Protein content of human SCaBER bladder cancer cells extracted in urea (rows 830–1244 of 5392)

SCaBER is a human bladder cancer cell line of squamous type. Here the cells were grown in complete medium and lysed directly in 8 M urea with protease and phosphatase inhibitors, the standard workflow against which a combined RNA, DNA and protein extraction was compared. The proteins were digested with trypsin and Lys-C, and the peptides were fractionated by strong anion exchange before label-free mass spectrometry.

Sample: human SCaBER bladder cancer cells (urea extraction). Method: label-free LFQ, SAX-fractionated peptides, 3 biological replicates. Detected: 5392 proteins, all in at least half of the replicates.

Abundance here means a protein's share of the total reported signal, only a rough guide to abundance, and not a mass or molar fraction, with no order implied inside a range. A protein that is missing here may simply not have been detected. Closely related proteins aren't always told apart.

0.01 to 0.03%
ATP-binding cassette sub-family D member 3 (ABCD3); Palmitoyl-protein thioesterase ABHD10, mitochondrial (ABHD10); Medium-chain specific acyl-CoA dehydrogenase, mitochondrial (ACADM); Very long-chain specific acyl-CoA dehydrogenase, mitochondrial (ACADVL); Acetyl-CoA acetyltransferase, mitochondrial (ACAT1); Apoptotic chromatin condensation inducer in the nucleus (ACIN1); Acyl-coenzyme A thioesterase 2, mitochondrial (ACOT2); Acetyl-coenzyme A synthetase, cytoplasmic (ACSS2); Actin-like protein 6A (ACTL6A); Actin-related protein 2 (ACTR2); ADP-dependent glucokinase (ADPGK); Proteasomal ubiquitin receptor ADRM1 (ADRM1); Mitochondrial inner membrane m-AAA protease component AFG3L2 (AFG3L2); Acylglycerol kinase, mitochondrial (AGK); Alkyldihydroxyacetonephosphate synthase, peroxisomal (AGPS); S-adenosylhomocysteine hydrolase-like protein 1 (AHCYL1); Aminoacyl tRNA synthase complex-interacting multifunctional protein 1 (AIMP1); AH receptor-interacting protein (AIP); Aldo-keto reductase family 1 member A1 (AKR1A1); Aldo-keto reductase family 1 member C1 (AKR1C1); Retinaldehyde dehydrogenase 3 (ALDH1A3); Ankyrin repeat domain-containing protein 17 (ANKRD17); Anillin (ANLN); Annexin A4 (ANXA4).
Annexin A7 (ANXA7); AP-2 complex subunit alpha-2 (AP2A2); AP-3 complex subunit beta-1 (AP3B1); AP-3 complex subunit mu-1 (AP3M1); Coatomer subunit delta (ARCN1); Brefeldin A-inhibited guanine nucleotide-exchange protein 1 (ARFGEF1); Rho GTPase-activating protein 1 (ARHGAP1); Rho guanine nucleotide exchange factor 1 (ARHGEF1); Damage-control phosphatase ARMT1 (ARMT1); Actin-related protein 2/3 complex subunit 3 (ARPC3); Actin-related protein 2/3 complex subunit 4 (ARPC4); Aspartyl/asparaginyl beta-hydroxylase (ASPH); ATPase family AAA domain-containing protein 3A (ATAD3A); Ubiquitin-like modifier-activating enzyme ATG7 (ATG7); BAG family molecular chaperone regulator 2 (BAG2); Basal cell adhesion molecule (BCAM); Breast cancer anti-estrogen resistance protein 3 (BCAR3); BRCA2 and CDKN1A-interacting protein (BCCIP); Ribosome biogenesis protein BRX1 homolog (BRIX1); Calcium/calmodulin-dependent protein kinase type II subunit delta (CAMK2D); Macrophage-capping protein (CAPG); Calpain-2 catalytic subunit (CAPN2); F-actin-capping protein subunit beta (CAPZB); Histone-arginine methyltransferase CARM1 (CARM1).
Carbonyl reductase [NADPH] 3 (CBR3); CD109 antigen (CD109); Cell division cycle 5-like protein (CDC5L); Calcium homeostasis endoplasmic reticulum protein (CHERP); Probable cytosolic iron-sulfur protein assembly protein CIAO1 (CIAO1); Cold-inducible RNA-binding protein (CIRBP); Cytoskeleton-associated protein 5 (CKAP5); Mitochondrial disaggregase (CLPB); Lipid scramblase CLPTM1L (CLPTM1L); Cytosolic non-specific dipeptidase (CNDP2); Calponin-3 (CNN3); CCR4-NOT transcription complex subunit 1 (CNOT1); Collagen alpha-1(XVII) chain (COL17A1); COP9 signalosome complex subunit 4 (COPS4); Coronin-1C (CORO1C); Cytochrome c oxidase subunit 5A, mitochondrial (COX5A); Carboxypeptidase D (CPD); Cleavage and polyadenylation specificity factor subunit 1 (CPSF1); Cleavage and polyadenylation specificity factor subunit 2 (CPSF2); Cleavage and polyadenylation specificity factor subunit 3 (CPSF3); Cellular retinoic acid-binding protein 2 (CRABP2); Beta/gamma crystallin domain-containing protein 1 (CRYBG1); Casein kinase II subunit alpha (CSNK2A1/CSNK2A3); Cleavage stimulation factor subunit 1 (CSTF1).
C-terminal-binding protein 2 (CTBP2); Protein CutA (CUTA); NADH-cytochrome b5 reductase 1 (CYB5R1); Dystroglycan 1 (DAG1); Dynactin subunit 1 (DCTN1); Probable ATP-dependent RNA helicase DDX17 (DDX17); ATP-dependent RNA helicase DDX50 (DDX50); Probable ATP-dependent RNA helicase DDX56 (DDX56); DNA fragmentation factor subunit alpha (DFFA); ATP-dependent RNA helicase DHX30 (DHX30); ATP-dependent DNA/RNA helicase DHX36 (DHX36); Pre-mRNA-splicing factor ATP-dependent RNA helicase PRP16 (DHX38); Dihydrolipoyllysine-residue acetyltransferase component of pyruvate dehydrogenase complex, mitochondrial (DLAT); Dihydrolipoyl dehydrogenase, mitochondrial (DLD); DnaJ homolog subfamily B member 1 (DNAJB1); DnaJ homolog subfamily C member 10 (DNAJC10); DnaJ homolog subfamily C member 3 (DNAJC3); DNA (cytosine-5)-methyltransferase 1 (DNMT1); Diphthine methyl ester synthase (DPH5); Protein dpy-30 homolog (DPY30); Desmoglein-3 (DSG3); Probable E3 ubiquitin-protein ligase DTX2 (DTX2); Delta(3,5)-Delta(2,4)-dienoyl-CoA isomerase, mitochondrial (ECH1); Proteasome adapter and scaffold protein ECM29 (ECPAS).
Enhancer of mRNA-decapping protein 3 (EDC3); Selenocysteine-specific elongation factor (EEFSEC); Epidermal growth factor receptor (EGFR); Translation initiation factor eIF2B subunit delta (EIF2B4); Eukaryotic translation initiation factor 3 subunit E (EIF3E); Eukaryotic translation initiation factor 3 subunit G (EIF3G); Eukaryotic translation initiation factor 3 subunit M (EIF3M); Eukaryotic initiation factor 4A-II (EIF4A2); Eukaryotic translation initiation factor 4 gamma 2 (EIF4G2); Elongator complex protein 1 (ELP1); Protein enabled homolog (ENAH); Ephrin type-A receptor 2 (EPHA2); Epidermal growth factor receptor kinase substrate 8 (EPS8); Epidermal growth factor receptor kinase substrate 8-like protein 2 (EPS8L2); Endoplasmic reticulum resident protein 29 (ERP29); S-formylglutathione hydrolase (ESD); Exocyst complex component 7 (EXOC7); Constitutive coactivator of PPAR-gamma-like protein 1 (FAM120A); Protein FAM50A (FAM50A); Protein FAM83H (FAM83H); Fanconi anemia group I protein (FANCI); Squalene synthase (FDFT1); Farnesyl pyrophosphate synthase (FDPS); NADPH:adrenodoxin oxidoreductase, mitochondrial (FDXR).
Fermitin family homolog 2 (FERMT2); Peptidyl-prolyl cis-trans isomerase FKBP2 (FKBP2); Fragile X messenger ribonucleoprotein 1 (FMR1); Forkhead box protein K1 (FOXK1); Rab GDP dissociation inhibitor alpha (GDI1); ATPase GET3 (GET3); GRB10-interacting GYF protein 2 (GIGYF2); PDZ domain-containing protein GIPC1 (GIPC1); Guanine nucleotide-binding protein G(i) subunit alpha-2 (GNAI2); Guanine nucleotide-binding protein G(I)/G(S)/G(T) subunit beta-2 (GNB2); Golgin subfamily B member 1 (GOLGB1); Gephyrin (GPHN); Glyoxylate reductase/hydroxypyruvate reductase (GRHPR); GrpE protein homolog 1, mitochondrial (GRPEL1); G-rich sequence factor 1 (GRSF1); Glutathione synthetase (GSS); Glutathione S-transferase kappa 1 (GSTK1); General transcription factor II-I (GTF2I); Hydroxyacyl-coenzyme A dehydrogenase, mitochondrial (HADH); Host cell factor 1 (HCFC1); Histone deacetylase 1 (HDAC1); Histone deacetylase 2 (HDAC2); HEAT repeat-containing protein 1 (HEATR1); E3 ubiquitin-protein ligase HECTD1 (HECTD1).
HIG1 domain family member 2A, mitochondrial (HIGD2A); Hexokinase-2 (HK2); Signal peptide peptidase (HM13); High mobility group protein B3 (HMGB3); Heterogeneous nuclear ribonucleoprotein H2 (HNRNPH2); Heterogeneous nuclear ribonucleoprotein U-like protein 1 (HNRNPUL1); Heat shock 70 kDa protein 4L (HSPA4L); Hsp70-binding protein 1 (HSPBP1); Protein HTATIP2 (HTATIP2); 17S U2 SnRNP complex component HTATSF1 (HTATSF1); Isocitrate dehydrogenase [NAD] subunit alpha, mitochondrial (IDH3A); Isopentenyl-diphosphate Delta-isomerase 1 (IDI1); Insulin-like growth factor 2 mRNA-binding protein 3 (IGF2BP3); Inosine-5'-monophosphate dehydrogenase 1 (IMPDH1); Immortalization up-regulated protein (IMUP); Inverted formin-2 (INF2); Integrator complex subunit 3 (INTS3); Importin-9 (IPO9); Integrin alpha-5 (ITGA5); Inosine triphosphate pyrophosphatase (ITPA); Lysine-specific demethylase 3B (KDM3B); Keratin, type II cytoskeletal 2 epidermal (KRT2); Keratin, type II cytoskeletal 5 (KRT5); Lysosome-associated membrane glycoprotein 1 (LAMP1).
LanC-like protein 2 (LANCL2); Mitochondrial proton/calcium exchanger protein (LETM1); Lamin-B2 (LMNB2); U6 snRNA-associated Sm-like protein LSm4 (LSM4); Cell growth-regulating nucleolar protein (LYAR); Tyrosine-protein kinase Lyn (LYN); Microtubule-actin cross-linking factor 1, isoforms 1/2/3/4/5 (MACF1); Core histone macro-H2A.1 (MACROH2A1); Melanoma-associated antigen 4 (MAGEA4); Alpha-mannosidase 2 (MAN2A1); Microtubule-associated protein 4 (MAP4); Microtubule-associated protein RP/EB family member 1 (MAPRE1); Muscleblind-like protein 1 (MBNL1); DNA replication licensing factor MCM5 (MCM5); Midasin (MDN1); NADP-dependent malic enzyme (ME1); MTOR-associated protein MEAK7 (MEAK7); Hepatocyte growth factor receptor (MET); Alpha-1,3-mannosyl-glycoprotein 2-beta-N-acetylglucosaminyltransferase (MGAT1); MMS19 nucleotide excision repair protein homolog (MMS19); Double-strand break repair protein MRE11 (MRE11); Large ribosomal subunit protein uL15m (MRPL15); Large ribosomal subunit protein mL37 (MRPL37); Large ribosomal subunit protein uL4m (MRPL4).
Large ribosomal subunit protein mL53 (MRPL53); Small ribosomal subunit protein uS5m (MRPS5); mRNA turnover protein 4 homolog (MRTO4); S-methyl-5'-thioadenosine phosphorylase (MTAP); Metaxin-2 (MTX2); Myb-binding protein 1A (MYBBP1A); c-Myc-binding protein (MYCBP); Unconventional myosin-XVIIIa (MYO18A); N-alpha-acetyltransferase 15, NatA auxiliary subunit (NAA15); N-acetylneuraminate-9-phosphate synthase (NANS); Alpha-soluble NSF attachment protein (NAPA); RNA cytidine acetyltransferase (NAT10); Condensin-2 complex subunit D3 (NCAPD3); Condensin complex subunit 2 (NCAPH); NADH dehydrogenase [ubiquinone] 1 alpha subcomplex subunit 10, mitochondrial (NDUFA10); NADH-ubiquinone oxidoreductase 75 kDa subunit, mitochondrial (NDUFS1); Nuclear factor NF-kappa-B p105 subunit (NFKB1); NAD(P) transhydrogenase, mitochondrial (NNT); Nitric oxide-associated protein 1 (NOA1); Nucleolar protein 6 (NOL6); Polynucleotide 5'-hydroxyl-kinase NOL9 (NOL9); Non-POU domain-containing octamer-binding protein (NONO); Nucleolar protein 58 (NOP58); Nuclear protein localization protein 4 homolog (NPLOC4).
NAD(P)H dehydrogenase [quinone] 1 (NQO1); NudC domain-containing protein 1 (NUDCD1); ADP-sugar pyrophosphatase (NUDT5); Nuclear pore complex protein Nup153 (NUP153); Nuclear pore complex protein Nup160 (NUP160); Nucleoporin Nup37 (NUP37); Nuclear pore complex protein Nup50 (NUP50); Nuclear pore glycoprotein p62 (NUP62); Nuclear pore complex protein Nup88 (NUP88); Nucleoredoxin (NXN); 2'-5'-oligoadenylate synthase 3 (OAS3); Protein O-GlcNAcase (OGA); Prolyl 3-hydroxylase OGFOD1 (OGFOD1); UDP-N-acetylglucosamine--peptide N-acetylglucosaminyltransferase 110 kDa subunit (OGT); Protein OS-9 (OS9); Oxysterol-binding protein-related protein 3 (OSBPL3); Prolyl 4-hydroxylase subunit alpha-1 (P4HA1); Palladin (PALLD); Bifunctional 3'-phosphoadenosine 5'-phosphosulfate synthase 1 (PAPSS1); Protein mono-ADP-ribosyltransferase PARP14 (PARP14); Programmed cell death protein 6 (PDCD6); PDZ and LIM domain protein 5 (PDLIM5); [Pyruvate dehydrogenase [acetyl-transferring]]-phosphatase 1, mitochondrial (PDP1); Pyridoxal kinase (PDXK).
Proline-, glutamic acid- and leucine-rich protein 1 (PELP1); ATP-dependent 6-phosphofructokinase, liver type (PFKL); Phosphoglucomutase-1 (PGM1); Phosphoacetylglucosamine mutase (PGM3); D-3-phosphoglycerate dehydrogenase (PHGDH); GPI-anchor transamidase component PIGS (PIGS); Phosphatidylinositol 5-phosphate 4-kinase type-2 gamma (PIP4K2C); Phosphatidylinositol transfer protein beta isoform (PITPNB); Phospholipase A-2-activating protein (PLAA); Multifunctional procollagen lysine hydroxylase and glycosyltransferase LH3 (PLOD3); Plexin-B2 (PLXNB2); Protein PML (PML); Mitochondrial-processing peptidase subunit alpha (PMPCA); Mitochondrial-processing peptidase subunit beta (PMPCB); Polyribonucleotide nucleotidyltransferase 1, mitochondrial (PNPT1); GDP-fucose protein O-fucosyltransferase 1 (POFUT1); DNA polymerase delta subunit 2 (POLD2); DNA-directed RNA polymerases I and III subunit RPAC2 (POLR1D); DNA-directed RNA polymerase II subunit RPB1 (POLR2A); DNA-directed RNA polymerase II subunit RPB3 (POLR2C); DNA-directed RNA polymerase, mitochondrial (POLRMT); Ribonucleases P/MRP protein subunit POP1 (POP1); NADPH--cytochrome P450 reductase (POR); Liprin-alpha-1 (PPFIA1).
Peptidyl-prolyl cis-trans isomerase D (PPID); Peptidyl-prolyl cis-trans isomerase F, mitochondrial (PPIF); Serine/threonine-protein phosphatase 2A 55 kDa regulatory subunit B alpha isoform (PPP2R2A); Serine/threonine-protein phosphatase 4 regulatory subunit 1 (PPP4R1); Serine/threonine-protein phosphatase 6 regulatory subunit 3 (PPP6R3); Peroxiredoxin-2 (PRDX2); Peroxiredoxin-5, mitochondrial (PRDX5); 5'-AMP-activated protein kinase catalytic subunit alpha-1 (PRKAA1); Glucosidase 2 subunit beta (PRKCSH); Interferon-inducible double-stranded RNA-dependent protein kinase activator A (PRKRA); Proteasome subunit beta type-3 (PSMB3); Proteasome subunit beta type-7 (PSMB7); 26S proteasome non-ATPase regulatory subunit 4 (PSMD4); 26S proteasome non-ATPase regulatory subunit 5 (PSMD5); Proteasome activator complex subunit 1 (PSME1); Proteasome activator complex subunit 3 (PSME3); Proteasome activator complex subunit 4 (PSME4); Polypyrimidine tract-binding protein 3 (PTBP3); Prostaglandin E synthase 3 (PTGES3); Prostaglandin F2 receptor negative regulator (PTGFRN); Periodic tryptophan protein 1 homolog (PWP1); KH domain-containing RNA-binding protein QKI (QKI); Ras-related protein Rab-10 (RAB10); Ras-related protein Rab-14 (RAB14).
Rab3 GTPase-activating protein catalytic subunit (RAB3GAP1); Rab3 GTPase-activating protein non-catalytic subunit (RAB3GAP2); Ras-related protein Rap-1b (RAP1B/RAP1A/RAP1BL); RNA-binding protein 27 (RBM27); Replication factor C subunit 2 (RFC2); Replication factor C subunit 5 (RFC5); Ribosomal oxygenase 1 (RIOX1); RNA-binding protein RO60 (RO60); Ribulose-phosphate 3-epimerase (RPE); Ribosome production factor 2 homolog (RPF2); Large ribosomal subunit protein eL18 (RPL18); Large ribosomal subunit protein eL28 (RPL28); Large ribosomal subunit protein eL8 (RPL7A); Ribonuclease P protein subunit p30 (RPP30); Regulation of nuclear pre-mRNA domain-containing protein 1B (RPRD1B/RPRD1A); Small ribosomal subunit protein uS13 (RPS18); Small ribosomal subunit protein eS21 (RPS21); Ubiquitin-ribosomal protein eS31 fusion protein (RPS27A); Ribosomal protein S6 kinase alpha-1 (RPS6KA1); Small ribosomal subunit protein uS4 (RPS9); Ribosome-binding protein 1 (RRBP1); RRP12-like protein (RRP12); Ribosomal L1 domain-containing protein 1 (RSL1D1); Reticulon-4 (RTN4).
Protein S100-A14 (S100A14); Protein S100-A16 (S100A16); Ribosome maturation protein SBDS (SBDS); Protein scribble homolog (SCRIB); Secernin-1 (SCRN1); Vesicle-trafficking protein SEC22b (SEC22B); Protein transport protein Sec23A (SEC23A); Protein transport protein Sec24C (SEC24C); Selenide, water dikinase 1 (SEPHS1); Septin-10 (SEPTIN10); Serpin B6 (SERPINB6); Splicing factor 1 (SF1); Splicing factor 3A subunit 1 (SF3A1); Splicing factor 3A subunit 2 (SF3A2); Splicing factor 3B subunit 4 (SF3B4); Superkiller complex protein 8 (SKIC8); Mitochondrial dicarboxylate carrier (SLC25A10); Schlafen family member 5 (SLFN5); STE20-like serine/threonine-protein kinase (SLK); SWI/SNF-related matrix-associated actin-dependent regulator of chromatin subfamily A member 5 (SMARCA5); Structural maintenance of chromosomes protein 3 (SMC3); Structural maintenance of chromosomes protein 4 (SMC4); Structural maintenance of chromosomes flexible hinge domain-containing protein 1 (SMCHD1); Small nuclear ribonucleoprotein F (SNRPF).
C-Jun-amino-terminal kinase-interacting protein 4 (SPAG9); Spermatogenesis-associated serine-rich protein 2 (SPATS2); SPATS2-like protein (SPATS2L); Signal recognition particle 14 kDa protein (SRP14); Signal transducer and activator of transcription 1-alpha/beta (STAT1); Double-stranded RNA-binding protein Staufen homolog 1 (STAU1); Serine/threonine-protein kinase 24 (STK24); Stomatin (STOM); Stomatin-like protein 2, mitochondrial (STOML2); SUN domain-containing protein 2 (SUN2); Synapse-associated protein 1 (SYAP1); Symplekin (SYMPK); Nesprin-2 (SYNE2); Transaldolase (TALDO1); Antigen peptide transporter 2 (TAP2); Transducin beta-like protein 3 (TBL3); FAST kinase domain-containing protein 4 (TBRG4); Treacle protein (TCOF1); Thrombomodulin (THBD); THO complex subunit 5 (THOC5); Thyroid hormone receptor-associated protein 3 (THRAP3); Nucleolysin TIAR (TIAL1); Transmembrane emp24 domain-containing protein 10 (TMED10); Transmembrane emp24 domain-containing protein 9 (TMED9).
Tumor necrosis factor alpha-induced protein 2 (TNFAIP2); Transportin-3 (TNPO3); Transformer-2 protein homolog beta (TRA2B); Tripartite motif-containing protein 29 (TRIM29); E3 ubiquitin-protein ligase TRIM4 (TRIM4); Thyroid receptor-interacting protein 6 (TRIP6); Elongation factor Ts, mitochondrial (TSFM); Translin-associated protein X (TSNAX); Pre-rRNA-processing protein TSR1 homolog (TSR1); Tetratricopeptide repeat protein 1 (TTC1); TELO2-interacting protein 1 homolog (TTI1); Tubulin--tyrosine ligase-like protein 12 (TTLL12); Tubulin beta-2A chain (TUBB2A); Twinfilin-2 (TWF2); Alpha-taxilin (TXLNA); SUMO-activating enzyme subunit 2 (UBA2); NEDD8-activating enzyme E1 catalytic subunit (UBA3); Ubiquitin-conjugating enzyme E2 C (UBE2C); Ubiquitin-conjugating enzyme E2 D2 (UBE2D2/UBE2D3); Ubiquitin-conjugating enzyme E2 K (UBE2K); Ubiquitin-conjugating enzyme E2 L3 (UBE2L3); Ubiquilin-1 (UBQLN1); Ubiquitin carboxyl-terminal hydrolase isozyme L5 (UCHL5); Ubiquitin-fold modifier 1 (UFM1).
E3 ubiquitin-protein ligase UHRF1 (UHRF1); Protein unc-45 homolog A (UNC45A); Uridine phosphorylase 1 (UPP1); Cytochrome b-c1 complex subunit 2, mitochondrial (UQCRC2); Cytochrome b-c1 complex subunit Rieske, mitochondrial (UQCRFS1/UQCRFS1P1); Ubiquitin carboxyl-terminal hydrolase 39 (USP39); Ubiquitin carboxyl-terminal hydrolase 9X (USP9X); Utrophin (UTRN); Valine--tRNA ligase (VARS1); WD repeat and HMG-box DNA-binding protein 1 (WDHD1); WD repeat-containing protein 18 (WDR18); WD repeat-containing protein 3 (WDR3); WD repeat-containing protein 36 (WDR36); Tyrosine--tRNA ligase, cytoplasmic (YARS1); Tyrosine--tRNA ligase, mitochondrial (YARS2); 14-3-3 protein eta (YWHAH); 14-3-3 protein theta (YWHAQ).

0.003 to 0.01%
AP-2 complex subunit mu (AP2M1); Activating signal cointegrator 1 complex subunit 3 (ASCC3); Chromodomain-helicase-DNA-binding protein 4 (CHD4); Cytoplasmic FMR1-interacting protein 1 (CYFIP1); Dynein light chain roadblock-type 1 (DYNLRB1); Endoplasmic reticulum aminopeptidase 2 (ERAP2); Flotillin-1 (FLOT1); Gasdermin-D (GSDMD); Neuroguidin (NGDN); Pyruvate dehydrogenase E1 component subunit beta, mitochondrial (PDHB); Peptidyl-prolyl cis-trans isomerase G (PPIG); Serine/threonine-protein phosphatase PP1-alpha catalytic subunit (PPP1CA).
Protein PRRC2C (PRRC2C); Exportin-7 (XPO7).